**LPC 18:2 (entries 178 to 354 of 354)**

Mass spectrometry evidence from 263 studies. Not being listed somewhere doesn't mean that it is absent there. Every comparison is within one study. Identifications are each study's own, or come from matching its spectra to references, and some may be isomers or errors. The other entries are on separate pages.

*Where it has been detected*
dorsal root ganglion (Mus musculus) | 1 study
macrophages (Mus musculus) | 1 study
cecal contents (Mus musculus with Clostridioides difficile) | 1 study
epididymal adipose tissue (Mus musculus) | 1 study
blood (Mus musculus) | 1 study
bone marrow-derived macrophages (Mus musculus) | 1 study
blood plasma (Mus musculus with Plasmodium chabaudi) | 1 study
cecum (Mus musculus with Escherichia coli) | 1 study
cecum (Mus musculus) | 1 study
spleen B cells (Mus musculus) | 1 study
isocortex (Mus musculus) | 1 study
cecal contents (Mus musculus with Eggerthella lenta) | 1 study
large intestine contents (Mus musculus) | 1 study
large intestine contents (Mus musculus with Eggerthella lenta) | 1 study
small intestine contents (Mus musculus) | 1 study
small intestine contents (Mus musculus with Eggerthella lenta) | 1 study
blood serum (Mus musculus with Toxoplasma gondii) | 1 study
cultured kidney cells (Mus musculus) | 1 study
colon contents (Mus musculus) | 1 study
lung (Mus musculus with Mycobacterium tuberculosis) | 1 study
spinal cord (Mus musculus) | 1 study
adipose tissue (Mus musculus) | 1 study
colon mucosa (Mus musculus) | 1 study
inguinal adipose tissue (Mus musculus) | 1 study
perigonadal adipose tissue (Mus musculus) | 1 study
KPC cells (Mus musculus) | 1 study
stomach contents (Mus musculus) | 1 study
proximal small intestine contents (Mus musculus) | 1 study
mid small intestine contents (Mus musculus) | 1 study
distal small intestine contents (Mus musculus) | 1 study
colon (Mus musculus) | 1 study
bone marrow myeloid cells (Mus musculus) | 1 study
heart ventricle (Mus musculus) | 1 study
liver tumor (Mus musculus) | 1 study
bronchoalveolar lavage fluid (Mus musculus) | 1 study
retinal pigment epithelium (Mus musculus) | 1 study
mPDAC1 cells (Mus musculus) | 1 study
pancreatic tumor cancer cells (Mus musculus) | 1 study
pancreatic cancer cells (Mus musculus) | 1 study
gastrocnemius muscle (Mus musculus) | 1 study
CD4+ T cells (Mus musculus) | 1 study
portal vein plasma (Mus musculus) | 1 study
CD8+ T cells (Mus musculus) | 1 study
white adipose tissue (Myotis lucifugus) | 1 study
leaf (Ocimum basilicum) | 1 study
blood serum (Oncorhynchus mykiss) | 1 study
flag leaf (Oryza sativa) | 1 study
leaf (Oryza sativa) | 1 study
gill (Palaemon serratus) | 1 study
hepatopancreas (Palaemon serratus) | 1 study
gonad (Palaemon serratus) | 1 study
fruit (Phoenix dactylifera) | 1 study
supraspinatus muscle (Rattus norvegicus) | 1 study
distal colon (Rattus norvegicus) | 1 study
intestinal neoplasm (Rattus norvegicus) | 1 study
hippocampus (Rattus norvegicus) | 1 study
cortex (Rattus norvegicus) | 1 study
hypothalamus (Rattus norvegicus) | 1 study
gastrocnemius muscle (Rattus norvegicus) | 1 study
skeletal muscle (vastus lateralis) (Rattus norvegicus) | 1 study
heart (Rattus norvegicus) | 1 study
kidney (Rattus norvegicus) | 1 study
adrenal gland (Rattus norvegicus) | 1 study
colon (Rattus norvegicus) | 1 study
spleen (Rattus norvegicus) | 1 study
ovary (Rattus norvegicus) | 1 study
lung (Rattus norvegicus) | 1 study
small intestine (Rattus norvegicus) | 1 study
brown adipose tissue (Rattus norvegicus) | 1 study
white adipose tissue (Rattus norvegicus) | 1 study
vena cava (Rattus norvegicus) | 1 study
fruit (Solanum lycopersicum) | 1 study
aerial parts (Solanum melongena) | 1 study
cultured cells (Trypanosoma brucei brucei) | 1 study
optic chiasm (Xenopus laevis) | 1 study
optic tectum (Xenopus laevis) | 1 study
dental plaque (microbial community with Homo sapiens) | 1 study

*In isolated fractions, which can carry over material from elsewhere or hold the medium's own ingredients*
culture medium (Homo sapiens) | 2 studies
culture medium (Mus musculus) | 2 studies
corpus luteum, lipid droplets (Bos taurus) | 1 study
breast milk, fat fraction (Homo sapiens) | 1 study
breast milk, skim fraction (Homo sapiens) | 1 study
endometrial mesenchymal stem cells, culture medium (Homo sapiens) | 1 study
blood plasma, HDL (Homo sapiens) | 1 study
skeletal muscle, mitochondria (Homo sapiens) | 1 study
gastric corpus, isolated glands (Mus musculus) | 1 study
endothelial cells, extracellular vesicles (Mus musculus) | 1 study
heart, mitochondria (Mus musculus) | 1 study
skeletal muscle, mitochondria (Mus musculus) | 1 study
blood plasma, lipoprotein fractions (Mus musculus) | 1 study
kidney cortex, mitochondria (Rattus norvegicus) | 1 study

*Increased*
adipose tissue of wild-caught male Mozambique tilapia from Loskop Dam | pansteatitis vs healthy, in males | 3.2x (n=9)
tricuspid aortic valve tissue from female patients with fibro-calcific aortic valve disease | fibrotic vs mildly diseased section | 5.6x (n=6)
tricuspid aortic valve tissue from female patients with fibro-calcific aortic valve disease | calcific vs mildly diseased section | 7.5x (n=6)
tricuspid aortic valve tissue from male patients with fibro-calcific aortic valve disease | calcific vs mildly diseased section | 3x (n=8)
bicuspid aortic valve tissue from male patients with fibro-calcific aortic valve disease | calcific vs mildly diseased section | 5.7x (n=4)
blood plasma of fasted adult Beagle dogs in the tetracosactide study | tetracosactide (25 weeks) vs before treatment | 1.7x (n=6)
plasma of mice bearing A375 human melanoma xenografts | long-chain triglyceride ketogenic diet vs control diet | 1.8x (n=11)
plasma of mice bearing A375 human melanoma xenografts | LCT-MCT ketogenic diet vs control diet | 1.5x (n=10)
plasma of mice bearing WM3000 human melanoma xenografts | long-chain triglyceride ketogenic diet vs control diet | 2.5x (n=12)
plasma of mice bearing WM3000 human melanoma xenografts | LCT-MCT ketogenic diet vs control diet | 2.2x (n=12); this study has 3 more such comparisons
EDTA plasma of adults with moderate to severe ARDS | Day 2 vs Day 0 after enrollment | 1.8x (n=130)
serum of adult people | sepsis-induced direct (pulmonary) ARDS vs indirect (extrapulmonary) ARDS | 1.7x (n=30)
bone marrow-derived macrophages from male C57BL/6J mice | acetylated LDL preload vs untreated | 5.7x (n=4)
bone marrow-derived macrophages from male C57BL/6J mice | TLR3 ligand (48 h) vs untreated | 1.5x (n=4)
bone marrow-derived macrophages from male C57BL/6J mice | TLR4 ligand (48 h) vs untreated | 1.5x (n=4)
brain of 8-10 week old male C57BL/6J mice | Fads2 knockout vs wild type | 2.1x (n=3)
human iPSC-derived brain organoids | PTEN, TP53, CDKN2A and CDKN2B knockout vs wild type, both 1 month old | 2x (n=5)
breast milk of lactating women | 3 months after delivery vs at delivery | 2.3x (n=44)
bronchoalveolar lavage fluid of adult male C57BL/6 mice | bleomycin (1 week) vs saline | 4x (n=6)
cecal contents of C57BL/6J mice | metronidazole vs placebo, both on high-fat diet | 2.8x (n=4)
cecal contents of C57BL/6J mice | vancomycin vs placebo, both on high-fat diet | 4.4x (n=4)
culture medium (glucose-free DMEM with 10 mM fructose and 10% dialyzed FBS) conditioned by primary hepatocytes from C57BL/6 mice vs fresh culture medium (glucose-free DMEM with 10 mM fructose and 10% dialyzed FBS) with no cells | hepatocyte-conditioned medium vs fresh medium | 2x (n=3)
ear skin of mice at 8 weeks of age | Spade vs wild type at 8 weeks | 1.7x (n=4)
ear skin of mice at 10 weeks of age | Spade vs wild type at 10 weeks | 4.2x (n=3)
stool of healthy adult volunteers | vegan diet vs omnivore diet | 2.6x (n=8)
human RKI1 patient-derived glioblastoma stem cells | CMPD1 (25 µM, 14 days) persister cells vs untreated parent cells | 5.6x (n=3)
gonads of adult male Palaemon serratus prawns vs gonads of adult female Palaemon serratus prawns | male vs female gonads | 33x (n=10)
hearts of mice | R92W-TnT mutant vs control | 1.6x (n=8)
left ventricle heart tissue of mice | infarct region 3 h after ischemia/reperfusion vs sham control | 3.6x (n=6)
left ventricle heart tissue of mice | infarct region 24 h after ischemia/reperfusion vs sham control | 2.7x (n=6)
liver of 8-10 week old male C57BL/6J mice | Fads2 knockout vs wild type | 1.6x (n=3)
lung of young adult male F344 rats | 8 weeks of endurance training vs sedentary control | 1.8x (n=5)
human MCF-7 breast cancer cells | giredestrant plus palbociclib (7 days) vs DMSO | 2x (n=4)
A375 human melanoma xenograft tumors in mice | long-chain triglyceride ketogenic diet vs control diet | 1.6x (n=12)
A375 human melanoma xenograft tumors in mice | LCT-MCT ketogenic diet vs control diet | 1.6x (n=10)
mother bulbs of field-grown Corydalis yanhusuo | maturity period vs expansion period | 1.7x (n=3)
right ventricular free wall of adult male rats | SC144 vs vehicle, both in monocrotaline rats | 1.5x (n=10)
skeletal muscle of 8-10 week old male C57BL/6J mice | Fads2 knockout vs wild type | 1.7x (n=3)
human T-47D breast cancer cells | giredestrant plus palbociclib (7 days) vs DMSO | 1.8x (n=4)
testis of 8-10 week old male C57BL/6J mice | Fads2 knockout vs wild type | 2.4x (n=3)
human urine | focal segmental glomerulosclerosis vs healthy | 5.3x (n=9)
human urine | minimal change disease vs healthy | 3.6x (n=10)
urine of adult human donors | diabetic kidney disease vs healthy control | 2x (n=15)
urine of adult human donors | Alport syndrome vs healthy control | 4.2x (n=20)
white adipose tissue of adult male F344 rats | 8 weeks of endurance training vs sedentary control | 2.3x (n=5)

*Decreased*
blood plasma of adult hospital patients tested for SARS-CoV-2 | COVID-19 patients in ICU vs COVID-19 patients not in ICU | 1.6x (n=90)
maternal blood plasma from pregnant women | delivery vs first trimester | 2.7x (n=56)
plasma of pregnant women | delivery vs first trimester | 2.7x (n=44)
blood plasma of adult intensive care unit patients | septic shock with gram-negative bloodstream infection vs ICU controls | 2.8x (n=21)
blood plasma of adult human donors | diabetic kidney disease vs healthy control | 1.7x (n=15)
human blood plasma | pancreatic cancer vs healthy | 2x (n=104)
serum from older men | diabetes vs non-diabetic controls | 2.1x (n=5)
serum of adult people | sepsis-induced indirect (extrapulmonary) ARDS vs healthy controls | 4.1x (n=30)
serum of adult people | sepsis-induced direct (pulmonary) ARDS vs healthy controls | 2.4x (n=30)
serum of adult mice | TgLC vs TgL mice after tamoxifen, both fasted | 2.5x (n=4)
anterior midshaft tibial cortical bone of human female body donors | skeletonised bone after 219-872 days outdoors vs fresh bone before placement | 13x (n=4)
bone marrow-derived macrophages from male C57BL/6J mice | TLR7 ligand (48 h) vs untreated | 1.6x (n=4)
bone marrow-derived macrophages from male C57BL/6J mice | TLR4 ligand (48 h) vs no ligand, both preloaded with acetylated LDL | 1.8x (n=4)
bone marrow-derived macrophages differentiated in culture from C57BL/6J mice | TLR4 ligand (24 h) vs untreated | 1.6x (n=4)
bone marrow-derived macrophages from C57BL/6J mice | TLR7 ligand (48 h) vs untreated | 1.5x (n=4)
bone marrow-derived macrophages from C57BL/6J mice | TLR9 ligand (48 h) vs untreated | 2.1x (n=4)
in vitro differentiated CD4+ T cells from wild-type C57BL/6 mice | Th17 conditions vs no added cytokines, wild type | 1.9x (n=3)
cecal contents of 129S1/SvImJ mice | high-fat diet (placebo water) vs chow diet | 11x (n=4)
cecal contents of 129S6/SvEvTac mice | high-fat diet (placebo water) vs chow diet | 72x (n=4)
caecal contents of adult male conventional C57BL/6J mice | restraint stress (collected 45 min later) vs naive | 2.2x (n=7)
caecal contents of adult male colonized germ-free C57BL/6J mice | restraint stress (collected 45 min later) vs naive | 2.2x (n=7)
cecal contents of male 129S6 mice fed a high-fat diet vs cecal contents of male C57BL/6J mice fed a high-fat diet | 129S6 vs C57BL/6J | 3.9x (n=6)
cultured bloodstream-form Trypanosoma brucei brucei strain 427 cells | MMV688776 (0.5 µM, 5 h) vs DMSO | 1.9x (n=3)
cultured bloodstream-form Trypanosoma brucei brucei strain 427 cells | MMV688796 (0.5 µM, 5 h) vs DMSO | 1.7x (n=3)
cultured bloodstream-form Trypanosoma brucei brucei strain 427 cells | MMV688797 (0.5 µM, 5 h) vs DMSO | 1.7x (n=4)
cultured bloodstream-form Trypanosoma brucei brucei strain 427 cells | MMV688958 (0.5 µM, 5 h) vs DMSO | 2x (n=4); this study has 2 more such comparisons
complete vascular smooth muscle cell growth medium vs complete vascular smooth muscle cell growth medium, not exposed to cells | medium conditioned 24 h by pulmonary artery smooth muscle cells vs fresh growth medium | 6.2x (n=3)
culture medium (glucose-free DMEM with 10 mM fructose and 10% dialyzed FBS) conditioned by CaSki cells vs culture medium (glucose-free DMEM with 10 mM fructose and 10% dialyzed FBS) conditioned by primary hepatocytes from C57BL/6 mice | CaSki-conditioned medium vs hepatocyte-conditioned medium | 2.9x (n=4)
dried blood spots from older men | diabetes vs non-diabetic controls | 1.7x (n=5)
11-day-old eggs of Aedes albopictus | diapause-inducing short-day vs diapause-averting long-day photoperiod | 2.1x (n=4)
feces of adult male C57BL/6 mice | specific pathogen free microbiota vs germ-free | 10x (n=6)
hearts of adult male C57BL/6J mice | cardiomyocyte-specific Pla2g6 knockout vs wild type, both after transverse aortic constriction | 1.7x (n=5)
whole 7-day-old zebrafish larvae | ndufs2-/- vs wild type | 4.7x (n=3)
liver of adult male mice | chronic 10% CCl4 vs olive oil control | 2x (n=6)
liver of adult male mice | acute 1% CCl4 vs olive oil control | 1.7x (n=6)
liver of adult male mice | acute 5% CCl4 vs olive oil control | 1.9x (n=6)
lungs of 10-week-old female WT C57BL/6J mice | ozone (2 ppm, 3 h) vs room air in WT mice | 3.3x (n=8)
lung of adult female BALB/c mice | 12 weeks after Mycobacterium tuberculosis infection vs uninfected | 1.5x (n=5)
right ventricular free wall of adult male rats | monocrotaline with vehicle vs control | 2.5x (n=10)
subcutaneous white adipose tissue pools from humans | obese vs lean, subcutaneous depot | 2.5x (n=3)

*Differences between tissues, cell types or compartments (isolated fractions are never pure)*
Mus musculus | gastric corpus vs gastric antrum | 6.4x higher (n=6)